B1377B10.19 (Translational activator) in Oryza sativa

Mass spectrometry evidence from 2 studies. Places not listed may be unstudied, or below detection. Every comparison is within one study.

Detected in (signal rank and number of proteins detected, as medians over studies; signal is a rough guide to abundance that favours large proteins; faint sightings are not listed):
  cultured cells	#11 of 1900 (1 study)
  seed	#3300 of 6000 (1 study)

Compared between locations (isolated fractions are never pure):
  Oryza sativa; seed vs leaf: 2.9-fold higher (n=3)